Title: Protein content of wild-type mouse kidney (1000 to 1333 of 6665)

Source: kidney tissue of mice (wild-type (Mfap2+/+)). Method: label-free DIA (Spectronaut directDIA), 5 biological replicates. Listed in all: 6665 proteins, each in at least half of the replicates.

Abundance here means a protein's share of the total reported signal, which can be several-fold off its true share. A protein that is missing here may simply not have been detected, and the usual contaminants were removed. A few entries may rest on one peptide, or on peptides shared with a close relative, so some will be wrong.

1000. Higd1a – HIG1 domain family member 1A, mitochondrial: 0.019%
1001. Rpl26 – Large ribosomal subunit protein uL24: 0.019%
1002. Ctsh – Pro-cathepsin H: 0.019%
1003. Lin7c – Protein lin-7 homolog C: 0.019%
1004. Kars1 – Lysine--tRNA ligase: 0.019%
1005. Nipsnap1 – Protein NipSnap homolog 1: 0.019%
1006. Alox8 – Polyunsaturated fatty acid lipoxygenase ALOX8: 0.019%
1007. Pls1 – Plastin-1: 0.019%
1008. Fam162a – Protein FAM162A: 0.019%
1009. Ssb – Lupus La protein homolog: 0.019%
1010. Phgdh – D-3-phosphoglycerate dehydrogenase: 0.018%
1011. Gpx4 – Phospholipid hydroperoxide glutathione peroxidase GPX4: 0.018%
1012. Arcn1 – Coatomer subunit delta: 0.018%
1013. Gpd2 – Glycerol-3-phosphate dehydrogenase, mitochondrial: 0.018%
1014. Acsm5 – Acyl-coenzyme A synthetase ACSM5, mitochondrial: 0.018%
1015. Snx12 – Sorting nexin-12: 0.018%
1016. Thbs1 – Thrombospondin-1: 0.018%
1017. Prpf19 – Pre-mRNA-processing factor 19: 0.018%
1018. Skp1 – S-phase kinase-associated protein 1: 0.018%
1019. Sypl1 – Synaptophysin-like protein 1: 0.018%
1020. Capn2 – Calpain-2 catalytic subunit: 0.018%
1021. Myof – Myoferlin: 0.018%
1022. Capza1 – F-actin-capping protein subunit alpha-1: 0.018%
1023. Ndufa2 – NADH dehydrogenase [ubiquinone] 1 alpha subcomplex subunit 2: 0.018%
1024. Acp1 – Low molecular weight phosphotyrosine protein phosphatase: 0.018%
1025. Ppp2ca – Serine/threonine-protein phosphatase 2A catalytic subunit alpha isoform: 0.018%
1026. Ptgr3 – Prostaglandin reductase-3: 0.018%
1027. Arsb – Arylsulfatase B: 0.018%
1028. Hibch – 3-hydroxyisobutyryl-CoA hydrolase, mitochondrial: 0.018%
1029. Fus – RNA-binding protein FUS: 0.018%
1030. Anxa1 – Annexin A1: 0.018%
1031. Arf4 – ADP-ribosylation factor 4: 0.018%
1032. Erp44 – Endoplasmic reticulum resident protein 44: 0.018%
1033. Cfb – Complement factor B: 0.018%
1034. Nars1 – Asparagine--tRNA ligase, cytoplasmic: 0.018%
1035. Ech1 – Delta(3,5)-Delta(2,4)-dienoyl-CoA isomerase, mitochondrial: 0.018%
1036. Impa1 – Inositol monophosphatase 1: 0.018%
1037. Rad23b – UV excision repair protein RAD23 homolog B: 0.018%
1038. Lasp1 – LIM and SH3 domain protein 1: 0.018%
1039. Snx9 – Sorting nexin-9: 0.018%
1040. Chp1 – Calcineurin B homologous protein 1: 0.018%
1041. Acnat1 – Acyl-coenzyme A amino acid N-acyltransferase 1: 0.018%
1042. Ap2m1 – AP-2 complex subunit mu: 0.018%
1043. Slc25a20 – Mitochondrial carnitine/acylcarnitine carrier protein: 0.018%
1044. Copa – Coatomer subunit alpha: 0.018%
1045. Lgmn – Legumain: 0.018%
1046. Vps29 – Vacuolar protein sorting-associated protein 29: 0.018%
1047. Ube2m – NEDD8-conjugating enzyme Ubc12: 0.018%
1048. Rab21 – Ras-related protein Rab-21: 0.018%
1049. Serpina3g – Serine protease inhibitor A3G: 0.018%
1050. Idi1 – Isopentenyl-diphosphate Delta-isomerase 1: 0.018%
1051. Lman2 – Vesicular integral-membrane protein VIP36: 0.018%
1052. Parva – Alpha-parvin: 0.018%
1053. Cyp2j5 – Cytochrome P450 2J5: 0.018%
1054. Rpl3 – Large ribosomal subunit protein uL3: 0.018%
1055. Calu – Calumenin: 0.018%
1056. Carhsp1 – Calcium-regulated heat stable protein 1: 0.018%
1057. Lmnb1 – Lamin-B1: 0.018%
1058. Erp29 – Endoplasmic reticulum resident protein 29: 0.018%
1059. Uqcrq – Cytochrome b-c1 complex subunit 8: 0.018%
1060. Cdc42 – Cell division control protein 42 homolog: 0.018%
1061. Vill – Villin-like protein: 0.018%
1062. Pdhx – Pyruvate dehydrogenase protein X component, mitochondrial: 0.018%
1063. Slc22a1 – Solute carrier family 22 member 1: 0.018%
1064. Tmed10 – Transmembrane emp24 domain-containing protein 10: 0.018%
1065. C1qbp – Complement component 1 Q subcomponent-binding protein, mitochondrial: 0.017%
1066. Atad3a – ATPase family AAA domain-containing protein 3A: 0.017%
1067. Eif3j1/Eif3j2 – Eukaryotic translation initiation factor 3 subunit J-A: 0.017%
1068. Pfkl – ATP-dependent 6-phosphofructokinase, liver type: 0.017%
1069. Ociad1 – OCIA domain-containing protein 1: 0.017%
1070. Sdr39u1 – Epimerase family protein SDR39U1: 0.017%
1071. Mri1 – Methylthioribose-1-phosphate isomerase: 0.017%
1072. Hsd11b1 – 11-beta-hydroxysteroid dehydrogenase 1: 0.017%
1073. Ddb1 – DNA damage-binding protein 1: 0.017%
1074. Rhot1 – Mitochondrial Rho GTPase 1: 0.017%
1075. Capns1 – Calpain small subunit 1: 0.017%
1076. Gspt1 – Eukaryotic peptide chain release factor GTP-binding subunit ERF3A: 0.017%
1077. Uqcrb – Cytochrome b-c1 complex subunit 7: 0.017%
1078. Bcap31 – B-cell receptor-associated protein 31: 0.017%
1079. Stag3 – Cohesin subunit SA-3: 0.017%
1080. Nin – Ninein: 0.017%
1081. Coro1a – Coronin-1A: 0.017%
1082. Isyna1 – Inositol-3-phosphate synthase 1: 0.017%
1083. Slc8a1 – Sodium/calcium exchanger 1: 0.017%
1084. Eps8l2 – Epidermal growth factor receptor kinase substrate 8-like protein 2: 0.017%
1085. Dhx15 – ATP-dependent RNA helicase DHX15: 0.017%
1086. Grpel1 – GrpE protein homolog 1, mitochondrial: 0.017%
1087. Tpm1 – Tropomyosin alpha-1 chain: 0.017%
1088. Eif2s3y – Eukaryotic translation initiation factor 2 subunit 3, Y-linked: 0.017%
1089. Dnm1l – Dynamin-1-like protein: 0.017%
1090. Rab1a – Ras-related protein Rab-1A: 0.017%
1091. Rps14 – Small ribosomal subunit protein uS11: 0.017%
1092. Dync1li1 – Cytoplasmic dynein 1 light intermediate chain 1: 0.017%
1093. Snrpd3 – Small nuclear ribonucleoprotein Sm D3: 0.017%
1094. Bckdhb – 2-oxoisovalerate dehydrogenase subunit beta, mitochondrial: 0.017%
1095. Rps16 – Small ribosomal subunit protein uS9: 0.017%
1096. Mtch1 – Mitochondrial carrier homolog 1: 0.017%
1097. Slc25a17 – Peroxisomal membrane protein PMP34: 0.017%
1098. Decr2 – Peroxisomal 2,4-dienoyl-CoA reductase [(3E)-enoyl-CoA-producing]: 0.017%
1099. Eif4g1 – Eukaryotic translation initiation factor 4 gamma 1: 0.017%
1100. Lad1 – Ladinin-1: 0.017%
1101. Fhl1 – Four and a half LIM domains protein 1: 0.017%
1102. Copg1 – Coatomer subunit gamma-1: 0.017%
1103. Actr1a – Alpha-centractin: 0.017%
1104. Ap2a2 – AP-2 complex subunit alpha-2: 0.017%
1105. Ndufb7 – NADH dehydrogenase [ubiquinone] 1 beta subcomplex subunit 7: 0.017%
1106. Mif – Macrophage migration inhibitory factor: 0.017%
1107. Arvcf – Splicing regulator ARVCF: 0.017%
1108. Marcks – Myristoylated alanine-rich C-kinase substrate: 0.017%
1109. Manf – Mesencephalic astrocyte-derived neurotrophic factor: 0.017%
1110. Api5 – Apoptosis inhibitor 5: 0.017%
1111. Cmpk2 – UMP-CMP kinase 2, mitochondrial: 0.016%
1112. Ttc38 – Tetratricopeptide repeat protein 38: 0.016%
1113. Ndufa3 – NADH dehydrogenase [ubiquinone] 1 alpha subcomplex subunit 3: 0.016%
1114. Nfs1 – Cysteine desulfurase: 0.016%
1115. Txndc17 – Thioredoxin domain-containing protein 17: 0.016%
1116. Cox15 – Heme A synthase COX15: 0.016%
1117. Rtn4ip1 – NAD(P)H oxidoreductase RTN4IP1, mitochondrial: 0.016%
1118. Atp2b1 – Plasma membrane calcium-transporting ATPase 1: 0.016%
1119. Psme1 – Proteasome activator complex subunit 1: 0.016%
1120. Kyat1 – Kynurenine--oxoglutarate transaminase 1: 0.016%
1121. Rpl38 – Large ribosomal subunit protein eL38: 0.016%
1122. Kyat3 – Kynurenine--oxoglutarate transaminase 3: 0.016%
1123. Rpl35a – Large ribosomal subunit protein eL33: 0.016%
1124. Nedd8 – Ubiquitin-like protein NEDD8: 0.016%
1125. Mrps27 – Small ribosomal subunit protein mS27: 0.016%
1126. Ddt – D-dopachrome decarboxylase: 0.016%
1127. Tsc22d1 – TSC22 domain family protein 1: 0.016%
1128. Syap1 – Synapse-associated protein 1: 0.016%
1129. Pdzk1ip1 – PDZK1-interacting protein 1: 0.016%
1130. Clic5 – Chloride intracellular channel protein 5: 0.016%
1131. Des – Desmin: 0.016%
1132. Xdh – Xanthine dehydrogenase/oxidase: 0.016%
1133. Mvp – Major vault protein: 0.016%
1134. Slc22a19 – Solute carrier family 22 member 19: 0.016%
1135. Sgk2 – Serine/threonine-protein kinase Sgk2: 0.016%
1136. Psmb3 – Proteasome subunit beta type-3: 0.016%
1137. Ace – Angiotensin-converting enzyme: 0.016%
1138. Myo7b – Unconventional myosin-VIIb: 0.016%
1139. Psmd1 – 26S proteasome non-ATPase regulatory subunit 1: 0.016%
1140. Hnrnpc – Heterogeneous nuclear ribonucleoproteins C1/C2: 0.016%
1141. Acadsb – Short/branched chain specific acyl-CoA dehydrogenase, mitochondrial: 0.016%
1142. Gfm1 – Elongation factor G, mitochondrial: 0.016%
1143. Rap1a – Ras-related protein Rap-1A: 0.016%
1144. Specc1 – Cytospin-B: 0.016%
1145. Col14a1 – Collagen alpha-1(XIV) chain: 0.016%
1146. Q91V76 – Ester hydrolase C11orf54 homolog: 0.016%
1147. Nudt14 – Uridine diphosphate glucose pyrophosphatase NUDT14: 0.016%
1148. Tmem19 – Transmembrane protein 19: 0.016%
1149. Apob – Apolipoprotein B-100: 0.016%
1150. Aspa – Aspartoacylase: 0.016%
1151. Ostf1 – Osteoclast-stimulating factor 1: 0.016%
1152. Rtn4 – Reticulon-4: 0.016%
1153. Gcn1 – Stalled ribosome sensor GCN1: 0.016%
1154. Snrnp200 – U5 small nuclear ribonucleoprotein 200 kDa helicase: 0.016%
1155. Mogs – Mannosyl-oligosaccharide glucosidase: 0.016%
1156. Ap2a1 – AP-2 complex subunit alpha-1: 0.016%
1157. Tagln – Transgelin: 0.016%
1158. Gc – Vitamin D-binding protein: 0.016%
1159. Afdn – Afadin: 0.016%
1160. Timm17b – Mitochondrial import inner membrane translocase subunit Tim17-B: 0.016%
1161. Copg2 – Coatomer subunit gamma-2: 0.016%
1162. Aimp1 – Aminoacyl tRNA synthase complex-interacting multifunctional protein 1: 0.016%
1163. Tsn – Translin: 0.016%
1164. Nat8 – N-acetyltransferase 8: 0.016%
1165. Usp14 – Ubiquitin carboxyl-terminal hydrolase 14: 0.016%
1166. Ca1 – Carbonic anhydrase 1: 0.015%
1167. Psmd14 – 26S proteasome non-ATPase regulatory subunit 14: 0.015%
1168. Sacm1l – Phosphatidylinositol-3-phosphatase SAC1: 0.015%
1169. Ppef2 – Serine/threonine-protein phosphatase with EF-hands 2: 0.015%
1170. FAM120A – Constitutive coactivator of PPAR-gamma-like protein 1: 0.015%
1171. Rab6a – Ras-related protein Rab-6A: 0.015%
1172. Snx7 – Sorting nexin-7: 0.015%
1173. Enpp3 – Ectonucleotide pyrophosphatase/phosphodiesterase family member 3: 0.015%
1174. Hmgcs2 – Hydroxymethylglutaryl-CoA synthase, mitochondrial: 0.015%
1175. Eif2a – Eukaryotic translation initiation factor 2A: 0.015%
1176. Rab18 – Ras-related protein Rab-18: 0.015%
1177. Oxsr1 – Serine/threonine-protein kinase OSR1: 0.015%
1178. Eif3c – Eukaryotic translation initiation factor 3 subunit C: 0.015%
1179. Sar1b – Small COPII coat GTPase SAR1B: 0.015%
1180. Mrpl37 – Large ribosomal subunit protein mL37: 0.015%
1181. Hspa12a – Heat shock 70 kDa protein 12A: 0.015%
1182. Cystm1 – Cysteine-rich and transmembrane domain-containing protein 1: 0.015%
1183. Metap2 – Methionine aminopeptidase 2: 0.015%
1184. Slc16a1 – Monocarboxylate transporter 1: 0.015%
1185. Qprt – Nicotinate-nucleotide pyrophosphorylase [carboxylating]: 0.015%
1186. Cpne3 – Copine-3: 0.015%
1187. Psmc6 – 26S proteasome regulatory subunit 10B: 0.015%
1188. Qsox1 – Sulfhydryl oxidase 1: 0.015%
1189. Crk – Adapter molecule crk: 0.015%
1190. Pm20d1 – N-fatty-acyl-amino acid synthase/hydrolase PM20D1: 0.015%
1191. Lamp2 – Lysosome-associated membrane glycoprotein 2: 0.015%
1192. Mybbp1a – Myb-binding protein 1A: 0.015%
1193. Hnrnpa1 – Heterogeneous nuclear ribonucleoprotein A1: 0.015%
1194. Atad1 – Outer mitochondrial transmembrane helix translocase: 0.015%
1195. Ybx3 – Y-box-binding protein 3: 0.015%
1196. Sarnp – SAP domain-containing ribonucleoprotein: 0.015%
1197. Stoml2 – Stomatin-like protein 2, mitochondrial: 0.015%
1198. Qars1 – Glutamine--tRNA ligase: 0.015%
1199. Rpl11 – Large ribosomal subunit protein uL5: 0.015%
1200. Rps27l – Small ribosomal subunit protein eS27-like: 0.015%
1201. Ruvbl1 – RuvB-like 1: 0.015%
1202. Cluh – Clustered mitochondria protein homolog: 0.015%
1203. Epb41l5 – Band 4.1-like protein 5: 0.015%
1204. Mrpl22 – Large ribosomal subunit protein uL22m: 0.015%
1205. Timm13 – Mitochondrial import inner membrane translocase subunit Tim13: 0.015%
1206. Copb2 – Coatomer subunit beta': 0.015%
1207. Septin9 – Septin-9: 0.015%
1208. Gphn – Gephyrin: 0.015%
1209. Prkar1a – cAMP-dependent protein kinase type I-alpha regulatory subunit: 0.015%
1210. Epb41l2 – Band 4.1-like protein 2: 0.015%
1211. Chmp5 – Charged multivesicular body protein 5: 0.015%
1212. Sec11a – Signal peptidase complex catalytic subunit SEC11A: 0.015%
1213. Pgm2 – Phosphopentomutase: 0.015%
1214. Osbpl8 – Oxysterol-binding protein-related protein 8: 0.015%
1215. Nfu1 – NFU1 iron-sulfur cluster scaffold homolog, mitochondrial: 0.015%
1216. Cyp4a10 – Cytochrome P450 4A10: 0.014%
1217. Pa2g4 – Proliferation-associated protein 2G4: 0.014%
1218. Ifitm3 – Interferon-induced transmembrane protein 3: 0.014%
1219. Chmp4b – Charged multivesicular body protein 4b: 0.014%
1220. Isoc1 – Isochorismatase domain-containing protein 1: 0.014%
1221. Mrrf – Ribosome-recycling factor, mitochondrial: 0.014%
1222. Ctsz – Cathepsin Z: 0.014%
1223. Acsl5 – Long-chain-fatty-acid--CoA ligase 5: 0.014%
1224. Rps11 – Small ribosomal subunit protein uS17: 0.014%
1225. Sntb2 – Beta-2-syntrophin: 0.014%
1226. Mme – Neprilysin: 0.014%
1227. B3GNT2 – N-acetyllactosaminide beta-1,3-N-acetylglucosaminyltransferase 2: 0.014%
1228. Vwa5a – von Willebrand factor A domain-containing protein 5A: 0.014%
1229. Kctd12 – BTB/POZ domain-containing protein KCTD12: 0.014%
1230. Sfxn2 – Sideroflexin-2: 0.014%
1231. Otub1 – Ubiquitin thioesterase OTUB1: 0.014%
1232. Fermt2 – Fermitin family homolog 2: 0.014%
1233. Gclm – Glutamate--cysteine ligase regulatory subunit: 0.014%
1234. Galk1 – Galactokinase: 0.014%
1235. Flnc – Filamin-C: 0.014%
1236. Fmo5 – Flavin-containing monooxygenase 5: 0.014%
1237. Dctn1 – Dynactin subunit 1: 0.014%
1238. Plekhg2 – Pleckstrin homology domain-containing family G member 2: 0.014%
1239. Cse1l – Exportin-2: 0.014%
1240. Prelp – Prolargin: 0.014%
1241. Pnpo – Pyridoxine-5'-phosphate oxidase: 0.014%
1242. Timm50 – Mitochondrial import inner membrane translocase subunit TIM50: 0.014%
1243. Crat – Carnitine O-acetyltransferase: 0.014%
1244. Vamp8 – Vesicle-associated membrane protein 8: 0.014%
1245. Cops4 – COP9 signalosome complex subunit 4: 0.014%
1246. Golga4 – Golgin subfamily A member 4: 0.014%
1247. Hnrnpul2 – Heterogeneous nuclear ribonucleoprotein U-like protein 2: 0.014%
1248. Rhot2 – Mitochondrial Rho GTPase 2: 0.014%
1249. Pcbd1 – Pterin-4-alpha-carbinolamine dehydratase: 0.014%
1250. Ehd3 – EH domain-containing protein 3: 0.014%
1251. Golga1 – Golgin subfamily A member 1: 0.014%
1252. Acsf3 – Malonate--CoA ligase ACSF3, mitochondrial: 0.014%
1253. Puf60 – Poly(U)-binding-splicing factor PUF60: 0.014%
1254. Arhgap1 – Rho GTPase-activating protein 1: 0.014%
1255. Cpm – Carboxypeptidase M: 0.014%
1256. Sptb – Spectrin beta chain, erythrocytic: 0.014%
1257. Stard10 – START domain-containing protein 10: 0.014%
1258. Hgs – Hepatocyte growth factor-regulated tyrosine kinase substrate: 0.014%
1259. Mlycd – Malonyl-CoA decarboxylase, mitochondrial: 0.014%
1260. Pvalb – Parvalbumin alpha: 0.014%
1261. Scfd1 – Sec1 family domain-containing protein 1: 0.014%
1262. Ipo7 – Importin-7: 0.014%
1263. Slc12a3 – Solute carrier family 12 member 3: 0.014%
1264. Ppp4r4 – Serine/threonine-protein phosphatase 4 regulatory subunit 4: 0.014%
1265. Eif4g2 – Eukaryotic translation initiation factor 4 gamma 2: 0.014%
1266. S100a10 – Protein S100-A10: 0.014%
1267. Ube2i – SUMO-conjugating enzyme UBC9: 0.014%
1268. Ap3b1 – AP-3 complex subunit beta-1: 0.014%
1269. Pfkm – ATP-dependent 6-phosphofructokinase, muscle type: 0.014%
1270. Csde1 – Cold shock domain-containing protein E1: 0.014%
1271. Acot9 – Acyl-coenzyme A thioesterase 9, mitochondrial: 0.014%
1272. Aspdh – Aspartate dehydrogenase domain-containing protein: 0.014%
1273. Pdcd10 – Programmed cell death protein 10: 0.014%
1274. Mup2 – Major urinary protein 2: 0.014%
1275. Ctbp1 – C-terminal-binding protein 1: 0.014%
1276. Abcb8 – Mitochondrial potassium channel ATP-binding subunit: 0.014%
1277. Tubal3 – Tubulin alpha chain-like 3: 0.014%
1278. Nckap1 – Nck-associated protein 1: 0.013%
1279. Csnk1a1 – Casein kinase I isoform alpha: 0.013%
1280. Dpp3 – Dipeptidyl peptidase 3: 0.013%
1281. Tas1r1 – Taste receptor type 1 member 1: 0.013%
1282. Gbe1 – 1,4-alpha-glucan-branching enzyme: 0.013%
1283. Trim28 – Transcription intermediary factor 1-beta: 0.013%
1284. Psmd9 – 26S proteasome non-ATPase regulatory subunit 9: 0.013%
1285. Aacs – Acetoacetyl-CoA synthetase: 0.013%
1286. Gng2 – Guanine nucleotide-binding protein G(I)/G(S)/G(O) subunit gamma-2: 0.013%
1287. Mrps30 – Large ribosomal subunit protein mL65: 0.013%
1288. Ca4 – Carbonic anhydrase 4: 0.013%
1289. Arpc1a – Actin-related protein 2/3 complex subunit 1A: 0.013%
1290. Phpt1 – 14 kDa phosphohistidine phosphatase: 0.013%
1291. Ndufaf2 – NADH dehydrogenase [ubiquinone] 1 alpha subcomplex assembly factor 2: 0.013%
1292. Aqp1 – Aquaporin-1: 0.013%
1293. Nae1 – NEDD8-activating enzyme E1 regulatory subunit: 0.013%
1294. Ap1g1 – AP-1 complex subunit gamma-1: 0.013%
1295. Slc25a35 – Solute carrier family 25 member 35: 0.013%
1296. Iqgap2 – Ras GTPase-activating-like protein IQGAP2: 0.013%
1297. Sqstm1 – Sequestosome-1: 0.013%
1298. Afg3l2 – Mitochondrial inner membrane m-AAA protease component AFG3L2: 0.013%
1299. Taco1 – Translational activator of cytochrome c oxidase 1: 0.013%
1300. Bpifa2 – BPI fold-containing family A member 2: 0.013%
1301. Acyp1 – Acylphosphatase-1: 0.013%
1302. Dpy30 – Protein dpy-30 homolog: 0.013%
1303. Pfkp – ATP-dependent 6-phosphofructokinase, platelet type: 0.013%
1304. Lrrc59 – Leucine-rich repeat-containing protein 59: 0.013%
1305. Farsa – Phenylalanine--tRNA ligase alpha subunit: 0.013%
1306. Txn2 – Thioredoxin, mitochondrial: 0.013%
1307. Nqo1 – NAD(P)H dehydrogenase [quinone] 1: 0.013%
1308. Cpq – Carboxypeptidase Q: 0.013%
1309. Slc67a1 – Solute carrier family 22 member 18: 0.013%
1310. Mpst – 3-mercaptopyruvate sulfurtransferase: 0.013%
1311. Rala – Ras-related protein Ral-A: 0.013%
1312. Dap3 – Small ribosomal subunit protein mS29: 0.013%
1313. Aldh1a1 – Aldehyde dehydrogenase 1A1: 0.013%
1314. Hars1 – Histidine--tRNA ligase, cytoplasmic: 0.013%
1315. Rras – Ras-related protein R-Ras: 0.013%
1316. Anp32a – Acidic leucine-rich nuclear phosphoprotein 32 family member A: 0.013%
1317. Gls – Glutaminase kidney isoform, mitochondrial: 0.013%
1318. Tmod3 – Tropomodulin-3: 0.013%
1319. Eif3i – Eukaryotic translation initiation factor 3 subunit I: 0.013%
1320. Uggt1 – UDP-glucose:glycoprotein glucosyltransferase 1: 0.013%
1321. Coro7 – Coronin-7: 0.013%
1322. Capza3 – F-actin-capping protein subunit alpha-3: 0.013%
1323. Clint1 – Clathrin interactor 1: 0.013%
1324. Snx1 – Sorting nexin-1: 0.013%
1325. Pmm1 – Phosphomannomutase 1: 0.013%
1326. Maoa – Amine oxidase [flavin-containing] A: 0.013%
1327. Hsd3b3 – 3 beta-hydroxysteroid dehydrogenase/Delta 5-->4-isomerase type 3: 0.013%
1328. RTRAF – RNA transcription, translation and transport factor protein: 0.013%
1329. Tnpo1 – Transportin-1: 0.013%
1330. Cad – Multifunctional protein CAD: 0.013%
1331. Efhd2 – EF-hand domain-containing protein D2: 0.013%
1332. Tmem30a – Cell cycle control protein 50A: 0.013%
1333. Samhd1 – Deoxynucleoside triphosphate triphosphohydrolase SAMHD1: 0.013%